Rainbow trout (Oncorhynchus mykiss) whole alevins exposed to the higher 17α-ethinylestradiol level versus solvent control

17α-ethinylestradiol (EE2) is a synthetic estrogen and a potent estrogen receptor agonist found in wastewater. In fish it induces liver production of yolk and egg-envelope proteins. Rainbow trout were exposed from hatch to 4 days post-hatch to the higher of two EE2 levels tested by proteomics, or to the solvent DMSO alone, and whole alevins were analysed by label-free proteomics.

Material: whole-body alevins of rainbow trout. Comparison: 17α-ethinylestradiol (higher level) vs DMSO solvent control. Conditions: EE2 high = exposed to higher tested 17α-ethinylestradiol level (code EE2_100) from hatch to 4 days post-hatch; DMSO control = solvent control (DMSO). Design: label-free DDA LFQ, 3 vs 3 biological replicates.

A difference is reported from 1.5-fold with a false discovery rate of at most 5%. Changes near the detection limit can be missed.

Of 2304 proteins tested, 42 were higher and 101 lower in “EE2 high” than in “DMSO control”.

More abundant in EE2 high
- NP_001118072.1 (zona pellucida glycoprotein 2.3 precursor); 2.7x, 3/3 agree, q=0.02
- NP_001117746.1 (vitelline envelope protein gamma precursor); 2.1x, 3/3 agree, q=0.004
- XP_021436350.1 (uncharacterized protein LOC110502557); 1.8x, 3/3 agree, q=0.02
- XP_021467202.1 (apolipoprotein B-100-like); 1.5x, 3/3 agree, q=0.03
- XP_021418534.1 (dnaJ homolog subfamily C member 13-like isoform X7); 1.5x, 3/3 agree, q=0.02

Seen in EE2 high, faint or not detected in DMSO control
- XP_021450831.1 (nuclear pore complex protein Nup107-like); 3/3 replicates
- XP_021436221.1 (C-terminal-binding protein 2 isoform X2); 3/3 replicates
- XP_021427848.1 (A-kinase anchor protein 9-like isoform X9); 3/3 replicates
- NP_001117745.1 (vitelline envelope protein alpha precursor); 3/3 replicates
- XP_021452586.1 (collagen alpha-3(VI) chain-like, partial); 3/3 replicates
- XP_021475033.1 (signal peptidase complex subunit 3-like isoform X1); 3/3 replicates
- XP_021455067.1 (NACHT, LRR and PYD domains-containing protein 12-like isoform X3); 3/3 replicates
- XP_021478257.1 (lysosome membrane protein 2 isoform X2); 3/3 replicates
- XP_021431023.1 (catechol O-methyltransferase domain-containing protein 1 isoform X2); 3/3 replicates
- XP_021468473.1 (plasminogen activator inhibitor 1 RNA-binding protein-like); 3/3 replicates
- XP_021476414.1 (M-protein, striated muscle-like); 3/3 replicates
- XP_021417764.1 (biotinidase-like); 3/3 replicates
- XP_021447517.1 (chymotrypsin A-like); 3/3 replicates
- XP_021471571.1 (EF-hand domain-containing protein D2); 3/3 replicates
- NP_001154015.1 (Calcium and integrin-binding protein 1); 3/3 replicates
- XP_021446911.1 (adenylosuccinate synthetase isozyme 2-like); 3/3 replicates
- XP_021461890.1 (protein unc-45 homolog B); 3/3 replicates
- XP_021476485.1 (cadherin-17-like); 3/3 replicates
- XP_021471654.1 (syntenin-1-like); 3/3 replicates
- XP_021424270.1 (carboxypeptidase Q); 3/3 replicates
- XP_021476990.1 (malectin-like); 3/3 replicates
- XP_021439804.1 (electron transfer flavoprotein-ubiquinone oxidoreductase, mitochondrial isoform X1); 3/3 replicates
- XP_021476029.1 (ribosomal protein S6 kinase alpha-3); 3/3 replicates
- XP_021412580.1 (protein RRP5 homolog); 3/3 replicates
- XP_021453373.1 (lambda-crystallin homolog isoform X2); 3/3 replicates
- XP_021439007.1 (UDP-N-acetylglucosamine--peptide N-acetylglucosaminyltransferase 110 kDa subunit); 3/3 replicates
- XP_021475697.1 (glycogenin-1-like isoform X4); 3/3 replicates
- XP_021447522.1 (synaptosomal-associated protein 25-A-like); 3/3 replicates
- XP_021454334.1 (sulfide:quinone oxidoreductase, mitochondrial-like); 3/3 replicates
- XP_021416294.1 (carnitine O-acetyltransferase-like isoform X3); 3/3 replicates
- XP_021452014.1 (NADP-dependent malic enzyme-like); 3/3 replicates
- XP_021468527.1 (vesicle-trafficking protein SEC22b-B-like); 3/3 replicates
- XP_021420782.1 (dynein heavy chain 3, axonemal); 3/3 replicates
- XP_021427794.1 (chromatin target of PRMT1 protein-like); 3/3 replicates
- XP_021447261.1 (glutamine--fructose-6-phosphate aminotransferase [isomerizing] 2-like); 3/3 replicates
- XP_021441572.1 (skin secretory protein xP2-like); 3/3 replicates
- XP_021465421.1 (eukaryotic translation initiation factor 4 gamma 3-like isoform X16); 3/3 replicates

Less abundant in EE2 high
- XP_021455743.1 (sine oculis-binding protein homolog isoform X2); 7.9x, 3/3 agree, q=2e-05
- XP_021458834.1 (vimentin-like); 3x, 3/3 agree, q=0.03
- XP_021473171.1 (dihydropyrimidinase-related protein 3-like); 2.2x, 3/3 agree, q=0.02
- XP_021480954.1 (hemoglobin subunit alpha-4-like); 1.8x, 3/3 agree, q=0.04

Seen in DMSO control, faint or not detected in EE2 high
- XP_021436374.1 (ubiquitin-40S ribosomal protein S27a-like); 3/3 replicates
- XP_021481763.1 (sarcoplasmic reticulum histidine-rich calcium-binding protein-like); 3/3 replicates
- XP_021445701.1 (serine/arginine repetitive matrix protein 1-like); 3/3 replicates
- XP_021481010.1 (transcription activator BRG1-like); 3/3 replicates
- XP_021480231.1 (3-mercaptopyruvate sulfurtransferase-like); 3/3 replicates
- XP_021417017.1 (fatty acid-binding protein 10-A, liver basic-like); 3/3 replicates
- NP_001117916.1 (progestin membrane receptor component 1); 3/3 replicates
- XP_021423757.1 (probable ATP-dependent RNA helicase DDX5 isoform X4); 3/3 replicates
- XP_021427733.1 (NADH dehydrogenase [ubiquinone] 1 beta subcomplex subunit 9); 3/3 replicates
- XP_021465982.1 (serine/arginine-rich splicing factor 3-like); 3/3 replicates
- XP_021471368.1 (inosine-5-monophosphate dehydrogenase 2-like); 3/3 replicates
- XP_021478308.1 (alpha-adducin-like); 3/3 replicates
- XP_021440938.1 (serine/threonine-protein kinase VRK1-like isoform X2); 3/3 replicates
- XP_021439881.1 (protein ATP1B4-like); 3/3 replicates
- XP_021472422.1 (coatomer subunit zeta-1-like isoform X6); 3/3 replicates
- XP_021448979.1 (interleukin enhancer-binding factor 2 homolog); 3/3 replicates
- XP_021430535.1 (matrilin-3-like isoform X4); 3/3 replicates
- XP_021468062.1 (visinin-like protein 1); 3/3 replicates
- XP_021426351.1 (collagen alpha-1(XVIII) chain-like); 3/3 replicates
- XP_021445792.1 (NADH dehydrogenase [ubiquinone] flavoprotein 2, mitochondrial-like); 3/3 replicates
- XP_021415483.1 (U5 small nuclear ribonucleoprotein 40 kDa protein-like); 3/3 replicates
- XP_021436794.1 (voltage-dependent anion-selective channel protein 2-like); 3/3 replicates
- XP_021440576.1 (RNA-binding protein 12B-like isoform X1); 3/3 replicates
- XP_021436009.1 (cullin-9-like); 3/3 replicates
- XP_021446361.1 (AP-3 complex subunit beta-1-like); 3/3 replicates
- XP_021451542.1 (fumarate hydratase, mitochondrial-like); 3/3 replicates
- XP_021438995.1 (cytochrome b-c1 complex subunit 8-like); 3/3 replicates
- XP_021449213.1 (ribosyldihydronicotinamide dehydrogenase [quinone]); 3/3 replicates
- XP_021423791.1 (beta-2-glycoprotein 1-like); 3/3 replicates
- XP_021473073.1 (complement component 1 Q subcomponent-binding protein, mitochondrial); 3/3 replicates
- XP_021421481.1 (lens fiber major intrinsic protein-like); 3/3 replicates
- XP_021437332.1 (2-oxoisovalerate dehydrogenase subunit alpha, mitochondrial); 3/3 replicates
- XP_021439703.1 (nuclear cap-binding protein subunit 1-like isoform X2); 3/3 replicates
- XP_021428073.1 (tRNA (cytosine(34)-C(5))-methyltransferase-like isoform X2); 3/3 replicates
- XP_021472672.1 (host cell factor 1-like); 3/3 replicates
- XP_021440896.1 (signal recognition particle 54 kDa protein-like); 3/3 replicates
- XP_021416112.1 (large proline-rich protein BAG6-like isoform X3); 3/3 replicates
- XP_021443187.1 (A-kinase anchor protein 12-like); 3/3 replicates
- XP_021425926.1 (3-mercaptopyruvate sulfurtransferase-like); 3/3 replicates
- XP_021430989.1 (annexin A2-B-like); 3/3 replicates
- XP_021469362.1 (dynamin-3-like); 3/3 replicates
- XP_021449212.1 (gamma-aminobutyric acid receptor-associated protein-like 2); 3/3 replicates
- XP_021415187.1 (tenascin-X-like); 3/3 replicates
- XP_021437540.1 (NADPH--cytochrome P450 reductase isoform X3); 3/3 replicates
- XP_021423324.1 (methylthioribose-1-phosphate isomerase); 3/3 replicates
- XP_021480911.1 (DNA (cytosine-5)-methyltransferase 1-like isoform X2); 3/3 replicates
- XP_021472974.1 (proteasome-associated protein ECM29 homolog); 3/3 replicates
- XP_021474489.1 (complement factor B-like); 3/3 replicates
- XP_021441132.1 (legumain, partial); 3/3 replicates
- XP_021418886.1 (eukaryotic translation initiation factor 2A-like); 3/3 replicates
- XP_021469238.1 (GTP-binding protein SAR1b-like); 3/3 replicates
- XP_021459398.1 (transmembrane protein 161A-like); 3/3 replicates
- XP_021477479.1 (voltage-dependent anion-selective channel protein 2-like isoform X2); 3/3 replicates
- XP_021417350.1 (heterogeneous nuclear ribonucleoprotein H-like); 3/3 replicates
- XP_021464567.1 (glycogen synthase kinase-3 beta isoform X4); 3/3 replicates
- XP_021465466.1 (delta-1-pyrroline-5-carboxylate dehydrogenase, mitochondrial-like); 3/3 replicates
- XP_021413607.1 (proteasome activator complex subunit 3-like); 3/3 replicates
- XP_021457736.1 (cell division cycle and apoptosis regulator protein 1-like); 3/3 replicates
- XP_021432364.1 (ribosome-binding protein 1-like); 3/3 replicates
- XP_021466626.1 (formimidoyltransferase-cyclodeaminase-like); 3/3 replicates
- XP_021422578.1 (pre-mRNA-processing factor 6); 3/3 replicates
- XP_021454719.1 (AP-3 complex subunit delta-1-like isoform X4); 3/3 replicates
- XP_021437708.1 (A-kinase anchor protein 12-like); 3/3 replicates
- XP_021443672.1 (glyoxalase domain-containing protein 4-like); 3/3 replicates
- XP_021459891.1 (dimethylaniline monooxygenase); 3/3 replicates
- XP_021427341.1 (dolichyl-diphosphooligosaccharide--protein glycosyltransferase subunit STT3B isoform X2); 3/3 replicates
- XP_021468724.1 (polypyrimidine tract-binding protein 2-like); 3/3 replicates
- XP_021414136.1 (ATP-dependent RNA helicase DDX42-like); 3/3 replicates
- XP_021461640.1 (hyaluronan-binding protein 2); 3/3 replicates
- XP_021427408.1 (plectin-like isoform X20); 3/3 replicates
- XP_021464507.1 (CD99 antigen-like isoform X5); 3/3 replicates
- XP_021442217.1 (protein LSM14 homolog A-like isoform X2); 3/3 replicates
- XP_021470165.1 (E3 ubiquitin-protein ligase UBR4); 3/3 replicates
- XP_021461714.1 (B-cell CLL/lymphoma 7 protein family member A-like); 3/3 replicates
- XP_021454214.1 (zinc finger CCCH domain-containing protein 14); 3/3 replicates
- XP_021464558.1 (basic leucine zipper and W2 domain-containing protein 1-A isoform X2); 3/3 replicates
- NP_001154138.1 (MKI67 FHA domain-interacting nucleolar phosphoprotein-like); 3/3 replicates
- XP_021469850.1 (poly(U)-specific endoribonuclease-C-like); 3/3 replicates
- XP_021453387.1 (transcriptional repressor CTCF isoform X3); 3/3 replicates
- XP_021433092.1 (nicotinamide phosphoribosyltransferase); 3/3 replicates
- XP_021418453.1 (proteasome activator complex subunit 2-like); 3/3 replicates
- XP_021454732.1 (endophilin-A2-like); 3/3 replicates
- XP_021453057.1 (nuclear pore complex protein Nup93-like isoform X2); 3/3 replicates
- XP_021431178.1 (putative RNA-binding protein Luc7-like 1); 3/3 replicates
- XP_021433561.1 (apoptotic chromatin condensation inducer in the nucleus-like); 3/3 replicates
- XP_021446524.1 (intracellular hyaluronan-binding protein 4-like isoform X4); 3/3 replicates
- XP_021467008.1 (serine/threonine-protein phosphatase 2A 55 kDa regulatory subunit B delta isoform-like); 3/3 replicates
- XP_021441731.1 (eukaryotic translation initiation factor 3 subunit J-A-like); 3/3 replicates
- XP_021453179.1 (microtubule-associated protein 2-like isoform X5); 3/3 replicates
- XP_021463916.1 (epithelial cell adhesion molecule); 3/3 replicates
- XP_021444831.1 (THO complex subunit 1); 3/3 replicates
- XP_021472395.1 (SAP domain-containing ribonucleoprotein-like); 3/3 replicates
- XP_021424869.1 (THUMP domain-containing protein 3); 3/3 replicates
- XP_021448565.1 (protein ABHD16A-like isoform X1); 3/3 replicates
- XP_021481604.1 (uncharacterized protein LOC110538960); 3/3 replicates
- XP_021444875.1 (obscurin-like isoform X14); 3/3 replicates
- XP_021432885.1 (V-type proton ATPase subunit E 1-like); 3/3 replicates

Zona pellucida glycoprotein 2.3 and vitelline envelope proteins gamma and alpha are higher in exposed fish. These egg-envelope (choriogenin) proteins are made by the fish liver in response to estrogen and are standard biomarkers of estrogen exposure. Vimentin and a hemoglobin alpha chain are lower.